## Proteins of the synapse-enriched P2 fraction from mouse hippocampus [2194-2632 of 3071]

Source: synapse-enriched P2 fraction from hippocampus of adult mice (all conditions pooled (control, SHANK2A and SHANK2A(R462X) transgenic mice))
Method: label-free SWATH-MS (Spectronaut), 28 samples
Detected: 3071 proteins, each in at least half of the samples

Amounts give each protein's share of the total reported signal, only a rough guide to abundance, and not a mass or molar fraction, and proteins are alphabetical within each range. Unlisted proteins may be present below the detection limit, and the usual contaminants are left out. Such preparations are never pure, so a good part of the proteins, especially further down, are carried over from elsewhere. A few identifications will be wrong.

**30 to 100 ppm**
Gene	Name
Ablim1	Actin-binding LIM protein 1
Acaca	Acetyl-CoA carboxylase 1
Acbd5	Acyl-CoA-binding domain-containing protein 5
Acsf3	Malonate--CoA ligase ACSF3, mitochondrial
Acss1	Acetyl-coenzyme A synthetase 2-like, mitochondrial
Acss2	Acetyl-coenzyme A synthetase, cytoplasmic
Agpat4	1-acyl-sn-glycerol-3-phosphate acyltransferase delta
Aip	AH receptor-interacting protein
Akt3	RAC-gamma serine/threonine-protein kinase
Amer2	APC membrane recruitment protein 2
Apeh	Acylamino-acid-releasing enzyme
Arcn1	Coatomer subunit delta
Arhgap26	Rho GTPase-activating protein 26
Aspa	Aspartoacylase
Atp8a2	Phospholipid-transporting ATPase IB
Atpaf1	ATP synthase mitochondrial F1 complex assembly factor 1
Bcas3	BCAS3 microtubule associated cell migration factor
Bckdk	Branched-chain alpha-ketoacid dehydrogenase kinase
Cacna1b	Voltage-dependent N-type calcium channel subunit alpha-1B
Calb2	Calretinin
Camlg	Guided entry of tail-anchored proteins factor CAMLG
Ccdc177	Coiled-coil domain-containing protein 177
Ccz1	Vacuolar fusion protein CCZ1 homolog
Cdc42ep4	Cdc42 effector protein 4
Cdh10	Cadherin-10
Celf1	CUGBP Elav-like family member 1
Cep170	Centrosomal protein of 170 kDa
Cit	Citron Rho-interacting kinase
Clic4	Chloride intracellular channel protein 4
Clstn1	Calsyntenin-1
Cmc1	COX assembly mitochondrial protein homolog
Cnnm1	Metal transporter CNNM1
Coasy	Bifunctional coenzyme A synthase
Cops6	COP9 signalosome complex subunit 6
Coro2a	Coronin-2A
Cpne2	Copine-2
Cryzl1	Quinone oxidoreductase-like protein 1
Cspg4	Chondroitin sulfate proteoglycan 4
Cstb	Cystatin-B
Ctif	CBP80/20-dependent translation initiation factor
Dars2	Aspartate--tRNA ligase, mitochondrial
Ddi2	Protein DDI1 homolog 2
Dgki	Diacylglycerol kinase iota
Dhx30	ATP-dependent RNA helicase DHX30
Dip2c	Dip2c protein
Dnajb2	DnaJ homolog subfamily B member 2
Dnajc13	DnaJ heat shock protein family (Hsp40) member C13
Doc2a	Double C2-like domain-containing protein alpha
Dpp3	Dipeptidyl peptidase 3
Dsp	Desmoplakin
Dst	Dystonin
Dtymk	Thymidylate kinase
Efl1	Elongation factor-like GTPase 1
Eif4b	Eukaryotic translation initiation factor 4B
Ephb3	Ephrin type-B receptor 3
Ermn	Ermin
Fabp7	Fatty acid-binding protein, brain
Faf2	FAS-associated factor 2
Fbxl20	F-box/LRR-repeat protein 20
Gaa	Lysosomal alpha-glucosidase
Gcn1	Stalled ribosome sensor GCN1
Get4	Golgi to ER traffic protein 4 homolog
Ggct	Gamma-glutamylcyclotransferase
Gnal	Guanine nucleotide-binding protein G(olf) subunit alpha
Gnpda1	Glucosamine-6-phosphate deaminase 1
Hspa13	Heat shock 70 kDa protein 13
Il1rap	Interleukin-1 receptor accessory protein
Impdh2	Inosine-5'-monophosphate dehydrogenase 2
Inpp5a	Inositol polyphosphate-5-phosphatase A
Iqgap2	Ras GTPase-activating-like protein IQGAP2
Iqsec3	IQ motif and SEC7 domain-containing protein 3
Islr2	Immunoglobulin superfamily containing leucine-rich repeat protein 2
Ist1	IST1 homolog
Isyna1	Inositol-3-phosphate synthase 1
Itpa	Inosine triphosphate pyrophosphatase
Kcnc1	Voltage-gated potassium channel KCNC1
Kcnj4	Inward rectifier potassium channel 4
Kcnj6	G protein-activated inward rectifier potassium channel 2
Khsrp	Far upstream element-binding protein 2
Larp1	La-related protein 1
Lars1	Leucine--tRNA ligase, cytoplasmic
Llgl1	Lethal(2) giant larvae protein homolog 1
Lpcat1	Lysophosphatidylcholine acyltransferase 1
Lrfn1	Leucine-rich repeat and fibronectin type III domain-containing protein 1
Lztfl1	Leucine zipper transcription factor-like protein 1
Map6d1	MAP6 domain-containing protein 1
Map7	Ensconsin
Mapre2	Microtubule-associated protein RP/EB family member 2
Mesd	LRP chaperone MESD
Mipep	Mitochondrial intermediate peptidase
Mrpl13	Large ribosomal subunit protein uL13m
Mrpl39	Large ribosomal subunit protein mL39
Mrpl50	Large ribosomal subunit protein mL50
Mrps7	Small ribosomal subunit protein uS7m
Mtif2	Translation initiation factor IF-2, mitochondrial
Mtmr1	Phosphatidylinositol-3-phosphate phosphatase MTMR1
Mvb12b	Multivesicular body subunit 12B
Naa25	N-alpha-acetyltransferase 25, NatB auxiliary subunit
Naa35	N-alpha-acetyltransferase 35, NatC auxiliary subunit
Ndufaf7	Protein arginine methyltransferase NDUFAF7, mitochondrial
Nebl	LIM zinc-binding domain-containing Nebulette
Nlrx1	NLR family member X1
Nme1	Nucleoside diphosphate kinase A
Nrp1	Neuropilin-1
Nsmf	NMDA receptor synaptonuclear signaling and neuronal migration factor
Nt5m	5'(3')-deoxyribonucleotidase, mitochondrial
Ntng1	Netrin-G1
Nudt16	U8 snoRNA-decapping enzyme
P2ry12	P2Y purinoceptor 12
Pcdh9	Protocadherin 9
Pdap1	28 kDa heat- and acid-stable phosphoprotein
Pde10a	cAMP and cAMP-inhibited cGMP 3',5'-cyclic phosphodiesterase 10A
Pdpk1	3-phosphoinositide-dependent protein kinase 1
Pepd	Xaa-Pro dipeptidase
Pfdn2	Prefoldin subunit 2
Pfdn6	Prefoldin subunit 6
Pgp	Glycerol-3-phosphate phosphatase
Pgs1	CDP-diacylglycerol--glycerol-3-phosphate 3-phosphatidyltransferase, mitochondrial
Pik3r4	Phosphoinositide 3-kinase regulatory subunit 4
Plekha5	Pleckstrin homology domain containing, family A member 5
Pnpla6	Patatin-like phospholipase domain-containing protein 6
Pomgnt2	Protein O-linked-mannose beta-1,4-N-acetylglucosaminyltransferase 2
Ppm1a	Protein phosphatase 1A
Ppp1r21	Protein phosphatase 1 regulatory subunit 21
Ppp2r2d	Serine/threonine-protein phosphatase 2A 55 kDa regulatory subunit B delta isoform
Prmt5	Protein arginine N-methyltransferase 5
Ptpn1	Tyrosine-protein phosphatase non-receptor type 1
Q9CYS6	Uncharacterized protein C2orf72 homolog
Rab31	Ras-related protein Rab-31
Rab3gap2	Rab3 GTPase-activating protein non-catalytic subunit
Ralgapa1	Ral GTPase-activating protein subunit alpha-1
Rangap1	Ran GTPase-activating protein 1
Rap1gap2	Rap1 GTPase-activating protein 2
Rars1	Arginine--tRNA ligase, cytoplasmic
Rmdn1	Regulator of microtubule dynamics protein 1
Rpl15	Large ribosomal subunit protein eL15
Rraga/Rragb	Ras-related GTP-binding protein A
Ruvbl2	RuvB-like 2
Sar1a	Small COPII coat GTPase SAR1A
Scfd1	Sec1 family domain-containing protein 1
Scfd2	Sec1 family domain-containing protein 2
Sdr39u1	Epimerase family protein SDR39U1
Sema4b	Semaphorin-4B
Shroom2	Protein Shroom2
Sirt3	NAD-dependent protein deacetylase sirtuin-3
Slc39a6	Zinc transporter ZIP6
Slc4a8	Electroneutral sodium bicarbonate exchanger 1
Snap23	Synaptosomal-associated protein 23
Snapin	SNARE-associated protein Snapin
Sorl1	Sortilin-related receptor
Srgap2	SLIT-ROBO Rho GTPase-activating protein 2
Stat5b/Stat5a	Signal transducer and activator of transcription 5B
Strn3	Striatin-3
Stub1	E3 ubiquitin-protein ligase CHIP
Suclg2	Succinate--CoA ligase [GDP-forming] subunit beta, mitochondrial
Sugt1	Protein SGT1 homolog
Syn3	Synapsin-3
Syne1	Nesprin-1
Taok2	Serine/threonine-protein kinase TAO2
Tapt1	Transmembrane anterior posterior transformation protein 1
Tenm1	Teneurin-1
Timm8b	Mitochondrial import inner membrane translocase subunit Tim8 B
Timmdc1	Complex I assembly factor TIMMDC1, mitochondrial
Tmem43	Transmembrane protein 43
Tmx1	Thioredoxin-related transmembrane protein 1
Trappc6b	Trafficking protein particle complex subunit 6B
Trpm3	Transient receptor potential cation channel subfamily M member 3
Txndc17	Thioredoxin domain-containing protein 17
Uba3	NEDD8-activating enzyme E1 catalytic subunit
Ufd1	Ubiquitin recognition factor in ER-associated degradation protein 1
Vgf	Neurosecretory protein VGF
Vps13a	Intermembrane lipid transfer protein VPS13A
Vps16	Vacuolar protein sorting-associated protein 16 homolog
Vps33b	Vacuolar protein sorting-associated protein 33B
Yif1b	Protein YIF1B

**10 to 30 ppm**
Gene	Name
Abcb10	ATP-binding cassette sub-family B member 10, mitochondrial
Abce1	ATP-binding cassette sub-family E member 1
Abcf2	ATP-binding cassette sub-family F member 2
Acap2	Arf-GAP with coiled-coil, ANK repeat and PH domain-containing protein 2
Acap3	Arf-GAP with coiled-coil, ANK repeat and PH domain-containing protein
Acbd6	Acyl-CoA-binding domain-containing protein 6
Acp6	Lysophosphatidic acid phosphatase type 6
Adck1	AarF domain-containing protein kinase 1
Adcy2	Adenylate cyclase type 2
Adgrb1	Adhesion G protein-coupled receptor B1
Adsl	Adenylosuccinate lyase
Afg1l	AFG1-like ATPase
Agfg1	Arf-GAP domain and FG repeat-containing protein 1
Ago1/Ago3	Protein argonaute-1
Ago2	Protein argonaute-2
Agps	Alkyldihydroxyacetonephosphate synthase, peroxisomal
Akap12	A-kinase anchor protein 12
Aldh4a1	Delta-1-pyrroline-5-carboxylate dehydrogenase, mitochondrial
Amigo1	Amphoterin-induced protein 1
Ankh	Mineralization regulator ANKH
Apbb1	Amyloid beta precursor protein binding family B member 1
Appl1	DCC-interacting protein 13-alpha
Appl2	DCC-interacting protein 13-beta
Arfgef2	Brefeldin A-inhibited guanine nucleotide-exchange protein 2
Arhgap32	Rho GTPase-activating protein 32
Arhgap5	Rho GTPase-activating protein 5
Arhgef9	Rho guanine nucleotide exchange factor 9
Armc8	Armadillo repeat-containing protein 8
Asl	Argininosuccinate lyase
Atg3	Ubiquitin-like-conjugating enzyme ATG3
Atg4b	Cysteine protease ATG4B
Atp13a1	Endoplasmic reticulum transmembrane helix translocase
Atp6ap2	Renin receptor
Bag5	BAG family molecular chaperone regulator 5
Bcas1	Breast carcinoma-amplified sequence 1 homolog
Blmh	Bleomycin hydrolase
Blvra	Biliverdin reductase A
Bola2	BolA-like protein 2
C1ql3/C1ql2	Complement C1q-like protein 3
Calcoco1	Calcium-binding and coiled-coil domain-containing protein 1
Camk4	Calcium/calmodulin-dependent protein kinase type IV
Capza1	F-actin-capping protein subunit alpha-1
Ccdc127	Coiled-coil domain-containing protein 127
Cdc16	Cell division cycle protein 16 homolog
Clasp1	CLIP-associating protein 1
Clint1	Clathrin interactor 1
Clmn	Calmin
Clpb	Mitochondrial disaggregase
Clvs1	Clavesin-1
Cnot1	CCR4-NOT transcription complex subunit 1
Cntnap4	Contactin-associated protein-like 4
Cpeb3	Cytoplasmic polyadenylation element-binding protein 3
Cpm	Carboxypeptidase M
Cpt1a	Carnitine O-palmitoyltransferase 1, liver isoform
Cul1	Cullin-1
Cul4b/Cul4a	Cullin-4B
Cxadr	Coxsackievirus and adenovirus receptor homolog
Cyld	Ubiquitin carboxyl-terminal hydrolase CYLD
Cyp51a1	Lanosterol 14-alpha demethylase
Cyth2	Cytohesin-2
Daam2	Disheveled-associated activator of morphogenesis 2
Dab2ip	Disabled homolog 2-interacting protein
Dcun1d1	DCN1-like protein 1
Dcun1d3	DCN1-like protein 3
Denr	Density-regulated protein
Diaph1	Protein diaphanous homolog 1
Dip2b	Disco-interacting protein 2 homolog B
Dnaja4	DnaJ homolog subfamily A member 4
Dnajb1	DnaJ homolog subfamily B member 1
Dnajb4	DnaJ homolog subfamily B member 4
Dock3	Dedicator of cytokinesis protein 3
Echdc1	Ethylmalonyl-CoA decarboxylase
Eef1e1	Eukaryotic translation elongation factor 1 epsilon-1
Eif3g	Eukaryotic translation initiation factor 3 subunit G
Emc3	ER membrane protein complex subunit 3
Emc4	ER membrane protein complex subunit 4
Emc8	ER membrane protein complex subunit 8
Enpp5	Ectonucleotide pyrophosphatase/phosphodiesterase family member 5
Entpd3	Ectonucleoside triphosphate diphosphohydrolase 3
Ephb2	Ephrin type-B receptor 2
Eps8	Epidermal growth factor receptor kinase substrate 8
Erc1	ELKS/Rab6-interacting/CAST family member 1
Ero1a	ERO1-like protein alpha
Esyt2	Extended synaptotagmin-2
Exoc1	Exocyst complex component 1
Exoc8	Exocyst complex component 8
Fdps	Farnesyl pyrophosphate synthase
Fdx2	Ferredoxin-2, mitochondrial
Fermt2	Fermitin family homolog 2
Fhit	Bis(5'-adenosyl)-triphosphatase
Foxred1	FAD-dependent oxidoreductase domain-containing protein 1
Fry	Protein furry homolog
Fsd1	Fibronectin type III and SPRY domain-containing protein 1
Fsip2	Fibrous sheath-interacting protein 2
G3bp1	Ras GTPase-activating protein-binding protein 1
Gapvd1	GTPase-activating protein and VPS9 domain-containing protein 1
Gart	Trifunctional purine biosynthetic protein adenosine-3
Gcat	2-amino-3-ketobutyrate coenzyme A ligase, mitochondrial
Gclc	Glutamate--cysteine ligase catalytic subunit
Gclm	Glutamate--cysteine ligase regulatory subunit
Gga3	ADP-ribosylation factor-binding protein GGA3
Glrx5	Glutaredoxin-related protein 5, mitochondrial
Gna12	Guanine nucleotide-binding protein subunit alpha-12
Golgb1	Golgin B1
Grid1	Glutamate receptor ionotropic, delta-1
Gripap1	GRIP1-associated protein 1
Gspt1	Eukaryotic peptide chain release factor GTP-binding subunit ERF3A
Gss	Glutathione synthetase
Gucy1a2	Guanylate cyclase soluble subunit alpha-2
Hdhd3	Haloacid dehalogenase-like hydrolase domain-containing protein 3
Hexa	Beta-hexosaminidase subunit alpha
Hnrnpdl	Heterogeneous nuclear ribonucleoprotein D-like
Htt	Huntingtin
Ide	Insulin-degrading enzyme
Idi1	Isopentenyl-diphosphate Delta-isomerase 1
Irgm1	Immunity-related GTPase family M protein 1
Itgb8	Integrin beta-8
Itm2b	Integral membrane protein 2B
Jup	Junction plakoglobin
Kcnip4	Kv channel-interacting protein 4
Kcnj11	ATP-sensitive inward rectifier potassium channel 11
Kctd8	BTB/POZ domain-containing protein KCTD8
Kifap3	Kinesin-associated protein 3
Klc2	Kinesin light chain 2
Kpna1	Importin subunit alpha-5
Lgi2	Leucine-rich repeat LGI family member 2
Lpgat1	Acyl-CoA:lysophosphatidylglycerol acyltransferase 1
Lrfn3	Leucine-rich repeat and fibronectin type-III domain-containing protein 3
Lrp1b	Low-density lipoprotein receptor-related protein 1B
Lrrc4c	Leucine-rich repeat-containing protein 4C
Lrrc8b	Volume-regulated anion channel subunit LRRC8B
Lrrtm4	Leucine-rich repeat transmembrane neuronal protein 4
Lzic	Protein LZIC
Macrod2	ADP-ribose glycohydrolase MACROD2
Map7d2	MAP7 domain-containing protein 2
Matr3	Matrin-3
Mboat2	Membrane-bound glycerophospholipid O-acyltransferase 2
Mcat	Malonyl-CoA-acyl carrier protein transacylase, mitochondrial
Mertk/Axl	Tyrosine-protein kinase Mer
Mia3	Transport and Golgi organization protein 1 homolog
Miga2	Mitoguardin 2
Mrpl10	Large ribosomal subunit protein uL10m
Mrpl41	Large ribosomal subunit protein mL41
Mrpl46	Large ribosomal subunit protein mL46
Mrpl49	Large ribosomal subunit protein mL49
Mrps2	Small ribosomal subunit protein uS2m
Mrps35	Small ribosomal subunit protein mS35
Mterf2	Transcription termination factor 2, mitochondrial
Mtor	Serine/threonine-protein kinase mTOR
Mtpap	Poly(A) RNA polymerase, mitochondrial
Nat8l	N-acetylaspartate synthetase
Nbas	Neuroblastoma amplified sequence
Ndufaf5	Arginine-hydroxylase NDUFAF5, mitochondrial
Ndufs6	NADH dehydrogenase [ubiquinone] iron-sulfur protein 6, mitochondrial
Nedd4l	E3 ubiquitin-protein ligase NEDD4-like
Nf1	Neurofibromin
Nisch	Nischarin
Nit2	Omega-amidase NIT2
Nrp2	Neuropilin-2
Nt5c	5'(3')-deoxyribonucleotidase, cytosolic type
Nt5c3a	Cytosolic 5'-nucleotidase 3A
Nutf2	Nuclear transport factor 2
Ocrl	Inositol polyphosphate 5-phosphatase OCRL
Oga	Protein O-GlcNAcase
Oplah	5-oxoprolinase
Oxsm	3-oxoacyl-[acyl-carrier-protein] synthase, mitochondrial
Oxsr1	Serine/threonine-protein kinase OSR1
Pacsin2	Protein kinase C and casein kinase substrate in neurons protein 2
Pafah1b3	Platelet-activating factor acetylhydrolase IB subunit alpha1
Pak3	Serine/threonine-protein kinase PAK 3
Parp1	Poly [ADP-ribose] polymerase 1
Pcdh10	OL-protocadherin isoform
Pcsk2	Neuroendocrine convertase 2
Pde4d	3',5'-cyclic-AMP phosphodiesterase 4D
Pfdn4	Prefoldin subunit 4
Pgm3	Phosphoacetylglucosamine mutase
Pick1	PRKCA-binding protein
Pigs	GPI-anchor transamidase component PIGS
Pik3c3	Phosphatidylinositol 3-kinase catalytic subunit type 3
Pip5k1b	Phosphatidylinositol 4-phosphate 5-kinase type-1 beta
Plaa	Phospholipase A-2-activating protein
Plbd2	Putative phospholipase B-like 2
Plcg1	1-phosphatidylinositol 4,5-bisphosphate phosphodiesterase gamma-1
Plcl1	Inactive phospholipase C-like protein 1
Plcxd3	PI-PLC X domain-containing protein 3
Pllp	Plasmolipin
Pnp	Purine nucleoside phosphorylase
Pnpt1	Polyribonucleotide nucleotidyltransferase 1, mitochondrial
Ppil1	Peptidyl-prolyl cis-trans isomerase-like 1
Ppm1f	Protein phosphatase 1F
Ppox	Protoporphyrinogen oxidase
Ppp1r12a	Protein phosphatase 1 regulatory subunit 12A
Prkaa1	5'-AMP-activated protein kinase catalytic subunit alpha-1
Prkab2	5'-AMP-activated protein kinase subunit beta-2
Prom1	Prominin-1
Prpsap1	Phosphoribosyl pyrophosphate synthase-associated protein 1
Psmd9	26S proteasome non-ATPase regulatory subunit 9
Psme1	Proteasome activator complex subunit 1
Q91V76	Ester hydrolase C11orf54 homolog
Rabgap1	Rab GTPase-activating protein 1
Ranbp6	Ran-binding protein 6
Rars2	Probable arginine--tRNA ligase, mitochondrial
Rasa1	Ras GTPase-activating protein 1
Rasgrp1	RAS guanyl-releasing protein 1
Rcan1	Calcipressin-1
Ric8a	Chaperone Ric-8A
Rin1	Ras and Rab interactor 1
Rlbp1	Retinaldehyde-binding protein 1
Robo2	Roundabout homolog 2
Rptor	Regulatory-associated protein of mTOR
Rusf1	RUS family member 1
Ruvbl1	RuvB-like 1
Rwdd1	RWD domain-containing protein 1
Sacs	Sacsin
Sardh	Sarcosine dehydrogenase, mitochondrial
Sarm1	NAD(+) hydrolase SARM1
Scn8a	Sodium channel protein type 8 subunit alpha
Scyl2	SCY1-like protein 2
Sema7a	Semaphorin-7A
Serinc1	Serine incorporator 1
Serpine2	Glia-derived nexin
Sh3gl3	Endophilin-A3
Sidt1	SID1 transmembrane family member 1
Sipa1l3	Signal-induced proliferation-associated 1-like protein 3
Slc12a6	Solute carrier family 12 member 6
Slc25a24	Mitochondrial adenyl nucleotide antiporter SLC25A24
Slc4a1	Band 3 anion transport protein
Slc4a3	Anion exchange protein 3
Slc5a7	High affinity choline transporter 1
Slitrk5	SLIT and NTRK-like protein 5
Sorbs2	Sorbin and SH3 domain-containing protein 2
Spire1	Protein spire homolog 1
Spock2	Testican-2
Spryd4	SPRY domain-containing protein 4
Sqor	Sulfide:quinone oxidoreductase, mitochondrial
Tagln2	Transgelin-2
Tamm41	Phosphatidate cytidylyltransferase, mitochondrial
Tbc1d10b	TBC1 domain family member 10B
Tbl2	Transducin beta-like protein 2
Tcea1	Transcription elongation factor A protein 1
Tiprl	TIP41-like protein
Tmcc2	Transmembrane and coiled-coil domains protein 2
Tmem143	Transmembrane protein 143
Tmem87a	Transmembrane protein 87A
Tnc	Tenascin
Tnks1bp1	182 kDa tankyrase-1-binding protein
Tnpo3	Transportin-3
Tpd52	Tumor protein D52
Traf3	TNF receptor-associated factor 3
Trappc10	Trafficking protein particle complex subunit 10
Trpv2	Transient receptor potential cation channel subfamily V member 2
Tsnax	Translin-associated protein X
Ttc39c	Tetratricopeptide repeat protein 39C
Ube3b	Ubiquitin-protein ligase E3B
Ubl4a	Ubiquitin-like protein 4A
Uchl5	Ubiquitin carboxyl-terminal hydrolase isozyme L5
Vamp4	Vesicle-associated membrane protein 4
Vim	Vimentin
Vps50	Syndetin
Xpo1	Exportin-1
Xpo7	Exportin-7
Yars2	Tyrosine--tRNA ligase, mitochondrial
Yjefn3	YjeF N-terminal domain-containing protein 3
Zc3h7b	Zinc finger CCCH type containing 7B